## Saccharomyces cerevisiae Phosphoglycerate kinase (PGK1) [P00560]

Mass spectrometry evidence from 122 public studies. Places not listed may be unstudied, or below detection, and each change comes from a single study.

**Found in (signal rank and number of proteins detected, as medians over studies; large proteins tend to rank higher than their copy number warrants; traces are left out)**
- meiotic cells  #2 of 2600 (1 study)
- cultured cells  #5 of 2700 (98 studies, middle half 3 to 9)
- colonies  #5 of 2500 (1 study)
- yeast bread (Triticum aestivum with Saccharomyces cerevisiae)  #20 of 1400 (1 study)

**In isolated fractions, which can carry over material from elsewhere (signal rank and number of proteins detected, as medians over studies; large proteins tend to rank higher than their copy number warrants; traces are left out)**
- cultured cells, soluble fraction  #5 of 2200 (4 studies, 4 to 8)
- cultured cells, monosome fraction F1  #4 of 1000 (1 study)
- cultured cells, polysome fraction F2 (disomes)  #5 of 920 (1 study)
- cultured cells, 6,000 g pellet  #12 of 4000 (1 study)
- cultured cells, cytosol  #10 of 2600 (1 study)
- cultured cells, 12,000 g pellet  #20 of 3600 (1 study)
- cultured cells, insoluble fraction  #19 of 3000 (2 studies, 14 to 24)
- cultured cells, 3,000 g pellet  #35 of 3900 (1 study)
- cultured cells, polysome fraction F3  #18 of 840 (1 study)
- cultured cells, vacuoles  #26 of 1600 (4 studies, 20 to 52)
- cultured cells, chromatin  #54 of 4300 (2 studies, 38 to 70)
- cultured cells, nucleus  #50 of 3400 (2 studies, 46 to 54)
- cultured cells, heavy polysome fraction F5  #27 of 680 (1 study)
- cultured cells, polysome fraction F4  #31 of 810 (1 study)
- cultured cells, 24,000 g pellet  #73 of 3400 (1 study)
- cultured cells, 1,000 g pellet  #79 of 3900 (1 study)
- cultured cells, mitochondria  #74 of 2700 (6 studies, 11 to 200)
- cultured cells, 78,000 g pellet  #91 of 2800 (1 study)
- cultured cells, vacuolar membrane  #160 of 2600 (1 study)
- cultured cells, ribosomes  #140 of 1900 (1 study)
- cultured cells, crude membranes  #200 of 3500 (1 study)
- cultured cells, pellet fraction (high molecular weight complexes)  #130 of 830 (1 study)

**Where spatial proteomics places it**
- cytosol  yeast cells

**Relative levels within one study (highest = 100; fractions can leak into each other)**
- fractions of cultured cells: whole 100, crude membranes 20, ER membranes, Rtn1 immunoisolation 14, carbonate-washed membranes 10
- fractions of cultured cells: cytosol 100, 78,000 g pellet 47, 12,000 g pellet 43, 6,000 g pellet 41, down to 1,000 g pellet 27

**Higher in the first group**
- Zeocin vs untreated, in wild-type cells, in chromatin fraction of alpha-factor G1-arrested Saccharomyces cerevisiae cells: 1.3-fold (n=3)
- 42 °C for 60 min vs 25 °C, wild type, in Saccharomyces cerevisiae cells: 1.6-fold (n=3)
- 37 °C for 60 min vs 25 °C, wild type, in Saccharomyces cerevisiae cells: 2.1-fold (n=2)
- 37 °C for 60 min vs 25 °C, Hsf1-depleted Msn2/4-deleted cells, in Saccharomyces cerevisiae cells: 2-fold (n=3)
- desiccated and rehydrated soluble fraction vs total lysate, in clarified lysate of Saccharomyces cerevisiae BY4742 cells from log-phase culture: 1.7-fold (n=3)
- prior heat shock vs no heat shock, 1 h glucose starvation, in haploid Saccharomyces cerevisiae cells grown in SCD medium: 1.8-fold (n=4)
- 37 °C vs 23 °C in wild type, in mitochondria isolated from Saccharomyces cerevisiae YPH499 cells: 1.7-fold (n=4)

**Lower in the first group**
- Hsf1 depletion with Msn2/Msn4 deletion vs control strain, at 37 °C for 30 min, in Saccharomyces cerevisiae anchor-away strain cells: 1.6-fold (n=3)

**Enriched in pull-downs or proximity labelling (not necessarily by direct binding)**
- HA-PUB1 mutant N pull-down vs background control pull-down, in anti-HA pull-downs from Saccharomyces cerevisiae cell lysates: 3.7-fold (n=5)

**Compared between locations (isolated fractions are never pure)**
- pellet vs supernatant fraction, unstressed, in high-speed sedimentation fractions of cross-linked lysate of Saccharomyces cerevisiae cells expressing Myc-tagged Tpk3: 11-fold lower (n=3)
- Elo3-isolated ER membranes vs whole cell lysate, in Saccharomyces cerevisiae cells expressing Elo3 bait grown in SCD complete medium: 9.9-fold lower (n=3)
- Rtn1-isolated ER membranes vs whole cell lysate, in Saccharomyces cerevisiae cells expressing Rtn1 bait grown in SCD complete medium: 11-fold lower (n=3)

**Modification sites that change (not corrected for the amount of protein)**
- S130 phosphorylation (P00560): 8 days of starvation vs exponential growth, both untreated, in Saccharomyces cerevisiae cells grown in SD medium: quantified only in day 8 untreated (n=3)
- S173 phosphorylation (P00560): starvation vs exponential growth, in Saccharomyces cerevisiae BY4741 cells: 3.5-fold higher (n=2)
- S318 phosphorylation (P00560): nitrogen starvation vs exponential growth, wild type, in Saccharomyces cerevisiae wild-type cells grown in synthetic dextrose complete medium: 2.4-fold higher (n=6)
- S413 phosphorylation (P00560): 8 days of starvation vs exponential growth, both untreated, in Saccharomyces cerevisiae cells grown in SD medium: quantified only in day 8 untreated (n=3)
- S413 phosphorylation (P00560): starvation vs exponential growth, in Saccharomyces cerevisiae BY4741 cells: 4.4-fold higher (n=2)
- S62 phosphorylation (P00560): 8 days of starvation vs exponential growth, both untreated, in Saccharomyces cerevisiae cells grown in SD medium: quantified only in day 8 untreated (n=3)
- S86 phosphorylation (P00560): 8 days of starvation vs exponential growth, both untreated, in Saccharomyces cerevisiae cells grown in SD medium: quantified only in day 8 untreated (n=3)
- T331 phosphorylation (P00560): starvation vs exponential growth, in Saccharomyces cerevisiae BY4741 cells: 4-fold lower (n=2)
- T392 phosphorylation (P00560): 8 days of starvation vs exponential growth, both untreated, in Saccharomyces cerevisiae cells grown in SD medium: quantified only in day 8 untreated (n=3)
- T392 phosphorylation (P00560): starvation vs exponential growth, in Saccharomyces cerevisiae BY4741 cells: 2.3-fold higher (n=2)